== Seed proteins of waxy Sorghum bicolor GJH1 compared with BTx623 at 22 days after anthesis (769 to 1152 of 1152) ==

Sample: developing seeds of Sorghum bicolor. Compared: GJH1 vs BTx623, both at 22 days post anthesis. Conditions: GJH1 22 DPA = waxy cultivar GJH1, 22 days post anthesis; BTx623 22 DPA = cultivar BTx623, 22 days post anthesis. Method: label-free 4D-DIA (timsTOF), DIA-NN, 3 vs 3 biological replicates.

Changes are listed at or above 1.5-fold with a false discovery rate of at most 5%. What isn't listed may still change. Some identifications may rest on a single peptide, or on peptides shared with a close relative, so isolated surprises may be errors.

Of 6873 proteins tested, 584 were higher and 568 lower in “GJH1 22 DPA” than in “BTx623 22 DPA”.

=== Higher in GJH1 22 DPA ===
gene name	description	factor	replicates agreeing
SORBI_3003G234400	Carbonic anhydrase	1.8x	3/3
SORBI_3003G352300	Triosephosphate isomerase	1.8x	3/3
SORBI_3008G000400	GHMP kinase N-terminal domain-containing protein	1.8x	3/3
SORBI_3006G255900	Uncharacterized protein	1.8x	3/3
SORBI_3007G091100	Purple acid phosphatase	1.8x	3/3
SORBI_3010G221800	Phosphoglycerate kinase	1.8x	3/3
SORBI_3004G266400	monodehydroascorbate reductase (NADH)	1.8x	3/3
SORBI_3002G283800	Gamma-glutamylcyclotransferase family protein	1.8x	3/3
SORBI_3007G226800	Glutamate/malate translocator	1.8x	3/3
SORBI_3002G042300	Alpha/beta hydrolase fold-3 domain-containing protein	1.8x	3/3
SORBI_3001G458400	Beta-glucosidase	1.8x	3/3
SORBI_3003G085300	Bowman-Birk serine protease inhibitors family domain-containing protein	1.8x	3/3
SORBI_3009G062800	transketolase	1.8x	3/3
SORBI_3002G302300	Cysteine proteinase	1.8x	3/3
SORBI_3002G051700	BI1-like protein	1.8x	3/3
SORBI_3001G108200	Uncharacterized protein	1.8x	3/3
SORBI_3002G215700	aldehyde dehydrogenase (NAD(+))	1.8x	3/3
SORBI_3006G220600	(S)-2-hydroxy-acid oxidase	1.8x	3/3
SORBI_3010G185600	Phospholipase D	1.7x	3/3
SORBI_3003G338700	Non-specific lipid-transfer protein	1.7x	3/3
SORBI_3002G133100	Arogenate dehydratase	1.7x	3/3
SORBI_3002G393700	Synaptotagmin-5	1.7x	3/3
SORBI_3002G268800	ArsA/GET3 Anion-transporting ATPase-like domain-containing protein	1.7x	3/3
SORBI_3006G274300	Late embryogenesis abundant protein LEA-2 subgroup domain-containing protein	1.7x	3/3
SUSY2	Sucrose synthase	1.7x	3/3
SORBI_3001G104800	Uncharacterized protein	1.7x	3/3
SORBI_3002G118700	Cellulose synthase	1.7x	3/3
SORBI_3004G106600	Glycosyltransferase	1.7x	3/3
SORBI_3009G098100	RuBisCO large subunit-binding protein subunit alpha, chloroplastic	1.7x	3/3
SORBI_3003G150400	Myb/SANT-like DNA-binding domain-containing protein	1.7x	3/3
SORBI_3009G118300	C2 domain-containing protein	1.7x	3/3
SORBI_3003G426900	Pyridoxal phosphate homeostasis protein	1.7x	3/3
SORBI_3001G359700	DUF679 domain membrane protein 2	1.7x	3/3
SORBI_3001G399900	COBRA C-terminal domain-containing protein	1.7x	3/3
SORBI_3010G093400	starch synthase	1.7x	3/3
SORBI_3007G123000	Uncharacterized protein	1.7x	3/3
SORBI_3002G361500	Uncharacterized protein	1.7x	3/3
SORBI_3005G086000	apyrase	1.7x	3/3
SORBI_3002G351400	Zeamatin-like protein	1.7x	3/3
SORBI_3006G050600	DUF7733 domain-containing protein	1.7x	3/3
GSTL1		1.7x	3/3
SORBI_3001G348900	Carboxypeptidase	1.7x	3/3
SORBI_3010G230000	L-ascorbate oxidase	1.7x	3/3
SORBI_3001G042500	Hexosyltransferase	1.7x	3/3
SORBI_3008G032600	Saposin B-type domain-containing protein	1.7x	3/3
SORBI_3002G078600	Bifunctional inhibitor/plant lipid transfer protein/seed storage helical domain-containing protein	1.7x	3/3
SORBI_3003G239800	Proteasome assembly chaperone 4	1.7x	2/2
SORBI_3003G242000	Long-chain-fatty-acid--CoA ligase	1.7x	3/3
SORBI_3006G206600	peptidyl-tRNA hydrolase	1.7x	3/3
SORBI_3002G121300	Serine carboxypeptidase-like 19	1.7x	3/3
SORBI_3010G061800	Uncharacterized protein	1.7x	3/3
SORBI_3009G055900	FAS1 domain-containing protein	1.7x	3/3
SORBI_3007G205700	chitinase	1.7x	3/3
SORBI_3002G073200	Uncharacterized protein	1.7x	3/3
SORBI_3001G088200	Strictosidine synthase conserved region domain-containing protein	1.7x	3/3
SORBI_3001G013500	Uncharacterized protein	1.7x	3/3
SORBI_3003G373100	CRAL-TRIO domain-containing protein	1.7x	3/3
SORBI_3001G324700	Cystatin domain-containing protein	1.7x	3/3
SORBI_3010G273800	1,4-alpha-glucan branching enzyme	1.7x	3/3
SORBI_3003G230500	Glucose-1-phosphate adenylyltransferase	1.7x	3/3
SORBI_3003G277500	Methyltransferase domain-containing protein	1.7x	3/3
SORBI_3010G153900	PABS domain-containing protein	1.7x	3/3
SORBI_3007G210500	Uncharacterized protein	1.7x	3/3
SORBI_3006G008700	sulfate adenylyltransferase	1.7x	3/3
SORBI_3007G172400	Peroxisomal ATPase PEX1	1.7x	3/3
SORBI_3004G083600	SHSP domain-containing protein	1.7x	3/3
SORBI_3002G291600	Uncharacterized protein	1.7x	2/2
SORBI_3006G257500	Fe2OG dioxygenase domain-containing protein	1.7x	3/3
SORBI_3002G039000	MD-2-related lipid-recognition domain-containing protein	1.7x	3/3
SORBI_3004G238600	starch synthase	1.7x	3/3
4B	Uncharacterized protein 4B	1.7x	3/3
SORBI_3001G194900	Electron transfer flavoprotein-ubiquinone oxidoreductase	1.7x	3/3
SORBI_3006G099900	Plantacyanin	1.7x	3/3
CAD	Probable cinnamyl alcohol dehydrogenase	1.7x	3/3
SORBI_3010G179700	3-hydroxyisobutyryl-CoA hydrolase	1.7x	3/3
SORBI_3009G213300	Serine aminopeptidase S33 domain-containing protein	1.7x	3/3
SORBI_3002G038400	GCK domain-containing protein	1.7x	3/3
SORBI_3003G217632	DUF642 domain-containing protein	1.7x	3/3
SORBI_3007G076000	Probable cinnamyl alcohol dehydrogenase	1.7x	3/3
SORBI_3001G035600	Chalcone-flavonone isomerase family protein	1.7x	3/3
SORBI_3002G124700	Uncharacterized protein	1.7x	3/3
SORBI_3001G063800	MD-2-related lipid-recognition domain-containing protein	1.7x	3/3
SORBI_3004G146000	Fructose-bisphosphate aldolase	1.7x	3/3
SORBI_3004G033600	DUF3615 domain-containing protein	1.7x	3/3
SORBI_3007G097700	GTD-binding domain-containing protein	1.7x	3/3
SORBI_3002G050200	Protein FATTY ACID EXPORT 1, chloroplastic	1.7x	3/3
SORBI_3001G181600	Uncharacterized protein	1.7x	3/3
SORBI_3001G017500	Uncharacterized protein	1.7x	3/3
SORBI_3002G300800	Uncharacterized protein	1.7x	3/3
SORBI_3010G177100	Protein kinase domain-containing protein	1.7x	3/3
SORBI_3003G104100	PWWP domain-containing protein	1.7x	3/3
SORBI_3003G366400	Uricase	1.6x	3/3
SORBI_3004G306400	UspA domain-containing protein	1.6x	3/3
SORBI_3004G057100	CAP-Gly domain-containing protein	1.6x	3/3
SORBI_3003G209600	Uncharacterized protein	1.6x	3/3
SORBI_3008G031400	Subtilisin-like protease	1.6x	3/3
SORBI_3007G200500	Calcium-transporting ATPase	1.6x	3/3
SORBI_3010G027000	phosphopyruvate hydratase	1.6x	3/3
SORBI_3009G232200	FAS1 domain-containing protein	1.6x	3/3
SORBI_3009G240600	Phospholipase A1	1.6x	3/3
SORBI_3004G015400	4-coumarate--CoA ligase	1.6x	3/3
SORBI_3001G287600	Transcription factor	1.6x	3/3
SORBI_3004G259000	Calponin-homology (CH) domain-containing protein	1.6x	3/3
SORBI_3002G159900	Sugar phosphate transporter domain-containing protein	1.6x	3/3
SORBI_3001G130400	Uncharacterized protein	1.6x	3/3
SORBI_3009G059600	NAB domain-containing protein	1.6x	3/3
SORBI_3009G175800	TF-B3 domain-containing protein	1.6x	3/3
SORBI_3008G161000	non-specific serine/threonine protein kinase	1.6x	3/3
SORBI_3001G408800	AB hydrolase-1 domain-containing protein	1.6x	3/3
SORBI_3006G034400	Amine oxidase	1.6x	3/3
SORBI_3004G257700	Peptidase A1 domain-containing protein	1.6x	3/3
SORBI_3006G103900	PLAT domain-containing protein	1.6x	3/3
SORBI_3010G067100	Glutathione peroxidase	1.6x	3/3
SORBI_3006G088000	Protein TIC 40, chloroplastic	1.6x	3/3
SORBI_3003G100000	Beta-glucosidase	1.6x	3/3
SORBI_3005G181000	Acyl-coenzyme A oxidase	1.6x	3/3
SORBI_3002G131000	Heat shock protein 60	1.6x	3/3
SORBI_3007G041400	Protein ENHANCED DISEASE RESISTANCE 2 C-terminal domain-containing protein	1.6x	3/3
SORBI_3008G124400	UspA domain-containing protein	1.6x	3/3
SORBI_3010G040700	Uncharacterized protein	1.6x	3/3
SORBI_3002G361300	Peptidase A1 domain-containing protein	1.6x	3/3
SORBI_3001G047200	Neprosin PEP catalytic domain-containing protein	1.6x	3/3
SORBI_3010G220500	allantoate deiminase	1.6x	3/3
SORBI_3003G054200	Thioredoxin domain-containing protein	1.6x	3/3
SORBI_3008G189100	soluble epoxide hydrolase	1.6x	3/3
SORBI_3003G283800	Uncharacterized protein	1.6x	3/3
SORBI_3003G297400	3-hydroxyisobutyryl-CoA hydrolase	1.6x	3/3
SORBI_3002G252600	ER membrane protein complex subunit 3	1.6x	3/3
SORBI_3006G154300	Alpha-amylase/subtilisin inhibitor	1.6x	3/3
SORBI_3003G078400	Peptidase A1 domain-containing protein	1.6x	3/3
SORBI_3001G403100	Laccase	1.6x	3/3
SORBI_3007G134900	NADH-ubiquinone oxidoreductase 21kDa subunit N-terminal domain-containing protein	1.6x	3/3
SORBI_3004G152800	3-oxoacyl-[acyl-carrier-protein] reductase	1.6x	3/3
SORBI_3003G152600	Ubiquitin-like domain-containing protein	1.6x	3/3
SORBI_3006G136800	Uncharacterized protein	1.6x	3/3
SORBI_3001G322700	5-oxoprolinase	1.6x	3/3
SORBI_3003G419500	Peptidase A1 domain-containing protein	1.6x	3/3
SORBI_3006G082000	Subtilisin-like protease	1.6x	3/3
SORBI_3006G267700	Fiber protein Fb34	1.6x	3/3
SORBI_3003G148800	Dihydrolipoamide acetyltransferase component of pyruvate dehydrogenase complex	1.6x	3/3
SORBI_3008G059900	Dihydrolipoamide acetyltransferase component of pyruvate dehydrogenase complex	1.6x	3/3
SORBI_3010G188400	RING-type domain-containing protein	1.6x	3/3
SORBI_3005G167800	Uncharacterized protein	1.6x	3/3
SORBI_3010G116900	Glycosyltransferase	1.6x	3/3
SORBI_3001G516000	chitinase	1.6x	3/3
SORBI_3006G143600	Caleosin	1.6x	3/3
SORBI_3002G107400	FAD-binding PCMH-type domain-containing protein	1.6x	3/3
SORBI_3009G025800	Tetraspanin-3	1.6x	3/3
SORBI_3007G101500	Glucose-1-phosphate adenylyltransferase	1.6x	3/3
SORBI_3001G533100	Bifunctional fucokinase/fucose pyrophosphorylase	1.6x	3/3
SORBI_3010G195600	NAD-dependent epimerase/dehydratase domain-containing protein	1.6x	3/3
SORBI_3001G505100	Tonoplast intrinsic protein	1.6x	3/3
SORBI_3008G033600	Pyruvate kinase	1.6x	3/3
SORBI_3001G107100	Tubulin alpha chain	1.6x	3/3
SORBI_3007G063300	NAD-dependent epimerase/dehydratase domain-containing protein	1.6x	3/3
SORBI_3010G086200	GRAM domain-containing protein	1.6x	3/3
SORBI_3002G237000	FAS1 domain-containing protein	1.6x	3/3
SORBI_3009G100800	Ataxin-2 C-terminal domain-containing protein	1.6x	3/3
SORBI_3007G171500	Cytochrome c domain-containing protein	1.6x	3/3
SORBI_3004G047900	CBS domain-containing protein	1.6x	3/3
SORBI_3007G181600	Enoyl reductase (ER) domain-containing protein	1.6x	3/3
SORBI_3007G041200	Cytochrome P450	1.6x	3/3
SORBI_3002G418300	Uncharacterized protein	1.6x	3/3
SORBI_3002G076600	BHLH domain-containing protein	1.6x	2/2
SORBI_3003G264800	AB hydrolase-1 domain-containing protein	1.6x	3/3
SORBI_3003G324000	3-hydroxybutyryl-CoA dehydrogenase	1.6x	3/3
SORBI_3004G164200	HMA domain-containing protein	1.6x	3/3
SORBI_3007G207500	Uncharacterized protein	1.6x	3/3
SORBI_3007G224100	Histidine kinase/HSP90-like ATPase domain-containing protein	1.6x	3/3
SORBI_3004G055200	Phosphoglycerate kinase	1.6x	3/3
SORBI_3004G270500	Ubiquinol oxidase	1.6x	3/3
SORBI_3004G176200	SAC domain-containing protein	1.6x	3/3
SORBI_3010G022900	Uncharacterized protein	1.6x	3/3
SORBI_3004G069200	Protein kinase domain-containing protein	1.6x	3/3
SORBI_3010G011200	RuBisCO large subunit-binding protein subunit beta, chloroplastic	1.6x	3/3
SORBI_3005G142800	Exportin-1/Importin-beta-like domain-containing protein	1.6x	3/3
SORBI_3006G232500	Aspergillus nuclease S1	1.6x	3/3
SORBI_3003G259200	Phosphoribulokinase/uridine kinase domain-containing protein	1.5x	3/3
SORBI_3002G386600	J domain-containing protein	1.5x	3/3
SORBI_3003G376900	Pectinesterase	1.5x	3/3
SORBI_3009G042200	PDZ domain-containing protein	1.5x	3/3
SORBI_3001G328100	Peroxidase	1.5x	3/3
SORBI_3005G030600	RNA polymerase subunit H/Rpb5 C-terminal domain-containing protein	1.5x	3/3
SORBI_3009G059500	Sugar phosphate transporter domain-containing protein	1.5x	3/3
SORBI_3005G160400	RING-type E3 ubiquitin transferase	1.5x	3/3
SORBI_3003G205600	Cell wall hydroxyproline-rich glycoprotein	1.5x	3/3
SORBI_3005G022500	non-reducing end alpha-L-arabinofuranosidase	1.5x	3/3
SORBI_3001G089100	Beta-glucosidase	1.5x	3/3
SORBI_3009G149800	Inhibitor I9 domain-containing protein	1.5x	3/3
SORBI_3002G139600	Uncharacterized protein	1.5x	3/3
SORBI_3001G508100	Uncharacterized protein	1.5x	3/3
SORBI_3009G026800	non-specific serine/threonine protein kinase	1.5x	3/3
SORBI_3002G374600	beta-ketoacyl-[acyl-carrier-protein] synthase I	1.5x	3/3
SORBI_3001G452100	Caleosin	1.5x	3/3
SORBI_3003G127100	Peroxidase	1.5x	3/3
SORBI_3001G188900	DUF952 domain-containing protein	1.5x	3/3
SORBI_3004G238200	ArsA/GET3 Anion-transporting ATPase-like domain-containing protein	1.5x	3/3
SORBI_3006G204500	Pectin acetylesterase	1.5x	3/3
SORBI_3001G445200	Uncharacterized protein	1.5x	3/3
SORBI_3003G249900	persulfide dioxygenase	1.5x	3/3
SORBI_3003G272500	Ribosomal eL28/Mak16 domain-containing protein	1.5x	3/3
S250_18C08.32	Putative photoreceptor-interacting protein	1.5x	3/3
SORBI_3004G141200	Cytochrome P450 73A33	1.5x	3/3
SORBI_3003G070700	Uncharacterized protein	1.5x	3/3
SORBI_3006G274400	Late embryogenesis abundant protein LEA-2 subgroup domain-containing protein	1.5x	3/3
SORBI_3005G115600	6-phosphogluconate dehydrogenase, decarboxylating	1.5x	3/3
SORBI_3007G120401	Band 7 domain-containing protein	1.5x	3/3
SORBI_3002G130900	S-acyltransferase	1.5x	3/3
SORBI_3002G133900	NADP-dependent oxidoreductase domain-containing protein	1.5x	3/3
SORBI_3006G147000	Large ribosomal subunit protein eL14 domain-containing protein	1.5x	3/3
SORBI_3003G138500	Aspartic proteinase	1.5x	3/3
SORBI_3002G374650	(S)-2-hydroxy-acid oxidase	1.5x	3/3
SORBI_3001G366800	Alpha-N-acetylglucosaminidase	1.5x	3/3
SORBI_3002G082600	Protein LURP-one-related 15	1.5x	3/3
SORBI_3010G114700	Heat shock factor binding protein	1.5x	3/3
SORBI_3001G317000	Glutathione S-transferase	1.5x	3/3

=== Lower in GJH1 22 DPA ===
gene	description	factor	replicates agreeing
SORBI_3009G214600	Cytokinin riboside 5'-monophosphate phosphoribohydrolase	1.8x	2/2
SORBI_3003G130200	Uncharacterized protein	1.8x	3/3
SORBI_3001G301800	CS domain-containing protein	1.8x	2/2
SORBI_3010G143500	Uncharacterized protein	1.8x	3/3
SORBI_3010G243200	C2H2-type domain-containing protein	1.8x	3/3
SORBI_3007G029100	N-acetyl-D-glucosamine kinase	1.8x	3/3
SORBI_3004G075700	Methyl-CpG-binding domain-containing protein 9	1.8x	3/3
SORBI_3003G230400	50S ribosomal protein L31	1.7x	3/3
SORBI_3010G257400	Uncharacterized protein	1.7x	3/3
SORBI_3009G015700	ADF-H domain-containing protein	1.7x	3/3
SORBI_3009G148900	Major facilitator superfamily (MFS) profile domain-containing protein	1.7x	2/2
SORBI_3004G139100	Uncharacterized protein	1.7x	3/3
SORBI_3007G164000	ABC transporter domain-containing protein	1.7x	2/2
SORBI_3007G200100	Uncharacterized protein	1.7x	3/3
SORBI_3008G055500	protein-tyrosine-phosphatase	1.7x	3/3
SORBI_3007G189000	ubiquitinyl hydrolase 1	1.7x	3/3
SORBI_3003G430100	Uncharacterized protein	1.7x	3/3
RSZ21	Arginine/serine-rich splicing factor RSZ21 transcript I	1.7x	3/3
SORBI_3004G230900	RRM domain-containing protein	1.7x	3/3
SORBI_3010G047400	UBA domain-containing protein	1.7x	3/3
SORBI_3003G119900	histidinol-phosphatase	1.7x	3/3
SORBI_3003G106500	Uncharacterized protein	1.7x	3/3
SORBI_3002G200600	60S ribosomal protein L34	1.7x	3/3
SORBI_3005G134100	Rubredoxin-like domain-containing protein	1.7x	3/3
SORBI_3003G436700	Plectin/eS10 N-terminal domain-containing protein	1.7x	3/3
SORBI_3007G119900	Signal recognition particle receptor subunit beta	1.7x	3/3
SORBI_3003G123000	Splicing factor 3A subunit 1	1.7x	3/3
SORBI_3002G047600	Ribosomal protein L15	1.7x	3/3
SORBI_3010G140600	BolA-like protein	1.7x	3/3
SORBI_3008G030600	Non-specific lipid-transfer protein	1.7x	3/3
SORBI_3009G231400	J domain-containing protein	1.7x	3/3
SORBI_3009G209100	Hyaluronan/mRNA-binding protein domain-containing protein	1.7x	3/3
SORBI_3010G001800	Single-stranded DNA binding protein Ssb-like OB fold domain-containing protein	1.7x	3/3
SORBI_3002G306400	RanBP2-type domain-containing protein	1.7x	3/3
SORBI_3002G139700	C-CAP/cofactor C-like domain-containing protein	1.7x	3/3
SORBI_3005G100900	MORF/ORRM1/DAG-like MORF domain-containing protein	1.7x	3/3
SORBI_3002G415900	Acyl-CoA dehydrogenase family member 11	1.7x	3/3
SORBI_3007G211400	Leucine-rich repeat-containing N-terminal plant-type domain-containing protein	1.7x	3/3
SORBI_3004G013000	DUF3456 domain-containing protein	1.7x	3/3
SORBI_3001G503500	E2 ubiquitin-conjugating enzyme	1.7x	3/3
SORBI_3007G132900	HMG-Y-related protein A	1.7x	3/3
SORBI_3005G030400	Uncharacterized protein	1.7x	3/3
SORBI_3005G019700	40S ribosomal protein S16	1.7x	3/3
SORBI_3007G077400	Enoyl-[acyl-carrier-protein] reductase, mitochondrial	1.7x	3/3
SORBI_3008G034300	Uncharacterized protein	1.7x	3/3
SORBI_3001G074700	Cytochrome c oxidase subunit VIa	1.7x	3/3
SORBI_3003G004300	K Homology domain-containing protein	1.7x	3/3
SORBI_3001G362900	Cytochrome P450	1.7x	3/3
SORBI_3006G081100	Plectin/eS10 N-terminal domain-containing protein	1.7x	3/3
SORBI_3003G410900	CRAL-TRIO domain-containing protein	1.7x	3/3
SORBI_3001G282700	CSC1-like protein	1.7x	3/3
SORBI_3001G208100	Alpha-galactosidase	1.7x	3/3
SORBI_3002G421300	PH domain-containing protein	1.7x	3/3
SORBI_3010G277600	Photosystem II stability/assembly factor	1.7x	3/3
SORBI_3004G099500	40S ribosomal protein S24	1.7x	3/3
SORBI_3003G342600	ALOG domain-containing protein	1.7x	3/3
SORBI_3001G428400	Matrin-type domain-containing protein	1.7x	3/3
SORBI_3003G328300	Glycosyltransferase	1.7x	3/3
SORBI_3004G202300	Eukaryotic translation initiation factor 4B1	1.7x	3/3
SORBI_3010G005500	Ferredoxin--NADP reductase, chloroplastic	1.7x	3/3
SORBI_3001G420200	RRM domain-containing protein	1.7x	3/3
SORBI_3003G374100	beta-galactosidase	1.7x	3/3
SORBI_3003G410200	E2 ubiquitin-conjugating enzyme	1.7x	3/3
SORBI_3008G131200	Uncharacterized protein	1.7x	3/3
SORBI_3003G105700	PH domain-containing protein	1.7x	3/3
SORBI_3003G230600	Factor of DNA methylation 1-5/IDN2 domain-containing protein	1.7x	3/3
SORBI_3003G332800	Arf-GAP domain-containing protein	1.7x	3/3
SORBI_3003G002300	Sugar phosphate transporter domain-containing protein	1.6x	3/3
SORBI_3004G152400	60S ribosomal protein L35	1.6x	3/3
SORBI_3001G227800	2-oxoadipate dioxygenase/decarboxylase	1.6x	3/3
SORBI_3003G257000	THAP4-like heme-binding domain-containing protein	1.6x	3/3
SORBI_3010G015200	Uncharacterized protein	1.6x	3/3
SORBI_3005G229000	RRM domain-containing protein	1.6x	3/3
SORBI_3002G364100	Small ribosomal subunit protein eS1	1.6x	3/3
SORBI_3010G275200	HMG box domain-containing protein	1.6x	3/3
SORBI_3001G412500	THO1-MOS11 C-terminal domain-containing protein	1.6x	3/3
SORBI_3003G226000	Exopolygalacturonase	1.6x	3/3
SORBI_3004G211400	Uncharacterized protein	1.6x	3/3
SORBI_3001G005800	ATP-dependent DNA helicase 2 subunit KU80	1.6x	3/3
SORBI_3002G271200	UDP-glucose 4-epimerase	1.6x	3/3
SORBI_3001G443100	NADP-dependent oxidoreductase domain-containing protein	1.6x	3/3
atpA	ATP synthase subunit alpha, chloroplastic	1.6x	3/3
SORBI_3008G137600	RRM domain-containing protein	1.6x	3/3
SORBI_3002G073700	Methyltransferase	1.6x	3/3
SORBI_3003G023800	Peptide N-acetyl-beta-D-glucosaminyl asparaginase amidase A N-terminal domain-containing protein	1.6x	3/3
SORBI_3003G427200	Uridine 5'-monophosphate synthase	1.6x	3/3
SORBI_3002G116000	Starch synthase, chloroplastic/amyloplastic	1.6x	3/3
SORBI_3006G250300	Protein pelota homolog	1.6x	3/3
SORBI_3001G329800	Allene oxide cyclase, chloroplastic	1.6x	3/3
SORBI_3002G228500	Alpha/beta hydrolase fold-3 domain-containing protein	1.6x	3/3
SORBI_3003G350900	Homeobox domain-containing protein	1.6x	3/3
SORBI_3004G196400	Small nuclear ribonucleoprotein Sm D1	1.6x	3/3
SORBI_3001G334300	40S ribosomal protein S19	1.6x	3/3
EIF6	Eukaryotic translation initiation factor 6	1.6x	3/3
SORBI_3006G110700	Peroxidase	1.6x	3/3
SORBI_3002G276000	Histone H2A	1.6x	3/3
SORBI_3006G155700	ABC transporter domain-containing protein	1.6x	3/3
SORBI_3001G509300	Uncharacterized protein	1.6x	3/3
SORBI_3006G274800	Nudix hydrolase domain-containing protein	1.6x	3/3
SORBI_3001G404800	Uncharacterized protein	1.6x	3/3
SORBI_3004G086200	peptidylprolyl isomerase	1.6x	3/3
SORBI_3001G295300	peptide-methionine (S)-S-oxide reductase	1.6x	3/3
SORBI_3004G260400	Xaa-Pro dipeptidyl-peptidase-like domain-containing protein	1.6x	3/3
SORBI_3009G031500	Agenet domain-containing protein	1.6x	3/3
SORBI_3007G197600	Uncharacterized protein	1.6x	3/3
SORBI_3001G409600	Branchpoint-bridging protein	1.6x	3/3
SORBI_3001G408400	Phosphatidic acid phosphatase type 2/haloperoxidase domain-containing protein	1.6x	3/3
SORBI_3010G001600	Homogentisate 1,2-dioxygenase	1.6x	3/3
SORBI_3002G299200	Uncharacterized protein	1.6x	3/3
SORBI_3004G055100	Large ribosomal subunit protein uL15/eL18 domain-containing protein	1.6x	3/3
SORBI_3005G058400	Uncharacterized protein	1.6x	3/3
SORBI_3006G106600	ArsA/GET3 Anion-transporting ATPase-like domain-containing protein	1.6x	3/3
SORBI_3009G009500	Uncharacterized protein	1.6x	3/3
SORBI_3003G192000	3'-5' exonuclease domain-containing protein	1.6x	3/3
SORBI_3004G180900	CCHC-type domain-containing protein	1.6x	3/3
SC31	Arginine/serine-rich splicing factor SC31 transcript I	1.6x	3/3
SORBI_3003G128400	ATP-dependent Clp protease proteolytic subunit	1.6x	3/3
SORBI_3002G189700	Nucleobase-ascorbate transporter 6	1.6x	3/3
SORBI_3003G154200	Carboxypeptidase	1.6x	3/3
SORBI_3007G096700	Pollen Ole e 1 allergen and extensin family protein	1.6x	3/3
SORBI_3008G180900	YIF1b	1.6x	3/3
SORBI_3004G208700	chitinase	1.6x	3/3
SORBI_3002G301700	Amidase domain-containing protein	1.6x	3/3
SORBI_3001G378300	Sucrose synthase	1.6x	3/3
SORBI_3004G263900	Uncharacterized protein	1.6x	3/3
SORBI_3003G219400	RRM domain-containing protein	1.6x	3/3
SORBI_3009G052100	Tubulin gamma chain	1.6x	3/3
SORBI_3003G229200	Cytochrome P450	1.6x	3/3
SORBI_3003G242900	NAB domain-containing protein	1.6x	3/3
SORBI_3004G060900	Protein kinase domain-containing protein	1.6x	3/3
SORBI_3001G042000	Uncharacterized protein	1.6x	3/3
SORBI_3004G335600	40S ribosomal protein S30	1.6x	3/3
SORBI_3001G274800	NADP-dependent oxidoreductase domain-containing protein	1.6x	3/3
SORBI_3004G190600	Uncharacterized protein	1.6x	3/3
SORBI_3010G223200	AAA+ ATPase domain-containing protein	1.5x	3/3
SORBI_3008G127100	CTP synthase	1.5x	3/3
SORBI_3002G167000	phosphoenolpyruvate carboxylase	1.5x	3/3
SORBI_3001G206200	NADPH-protochlorophyllide oxidoreductase	1.5x	3/3
SORBI_3010G207400	Protein kinase domain-containing protein	1.5x	3/3
SORBI_3002G105200	Serine/threonine protein phosphatase 2A regulatory subunit	1.5x	3/3
SORBI_3001G477300	GRAM domain-containing protein	1.5x	3/3
SORBI_3006G002400	Amidase domain-containing protein	1.5x	3/3
SORBI_3001G189000	Peroxidase	1.5x	3/3
SORBI_3004G188000	Histone H3	1.5x	3/3
SORBI_3009G072000	phosphoribosylformylglycinamidine cyclo-ligase	1.5x	3/3
SORBI_3007G116950	peptidylprolyl isomerase	1.5x	3/3
SORBI_3003G190800	Uncharacterized protein	1.5x	3/3
SORBI_3003G261100	Uncharacterized protein	1.5x	3/3
SORBI_3001G333100	RING-type E3 ubiquitin transferase	1.5x	3/3
atpB	ATP synthase subunit beta, chloroplastic	1.5x	3/3
SORBI_3006G161300	Legumain prodomain domain-containing protein	1.5x	3/3
SORBI_3002G179100	protein-histidine N-methyltransferase	1.5x	3/3
SORBI_3002G110500	Nucleoporin Nup54 alpha-helical domain-containing protein	1.5x	3/3
SORBI_3001G069800	Tubulin beta chain	1.5x	3/3
SORBI_3009G163800	60S ribosomal protein L36	1.5x	3/3
SORBI_3002G066800	tRNA ligase phosphodiesterase domain-containing protein	1.5x	3/3
SORBI_3003G220800	RRM domain-containing protein	1.5x	3/3
SORBI_3007G019000	Small ribosomal subunit protein uS15 N-terminal domain-containing protein	1.5x	3/3
SORBI_3005G031000	FAD-binding PCMH-type domain-containing protein	1.5x	3/3
SORBI_3003G381900	2-C-methyl-D-erythritol 4-phosphate cytidylyltransferase, chloroplastic	1.5x	3/3
SORBI_3002G223500	Aminotransferase class I/classII large domain-containing protein	1.5x	3/3
SORBI_3007G017400	RRM domain-containing protein	1.5x	3/3
SORBI_3003G203500	Aldehyde dehydrogenase 1	1.5x	3/3
SORBI_3002G275900	Calcineurin-like phosphoesterase domain-containing protein	1.5x	3/3
SORBI_3009G212300	Eukaryotic translation initiation factor 3 subunit F	1.5x	3/3
SORBI_3001G355100	F-actin-capping protein subunit beta	1.5x	3/3
SORBI_3009G001900	Uncharacterized protein	1.5x	3/3
SORBI_3005G153600	Knottin scorpion toxin-like domain-containing protein	1.5x	3/3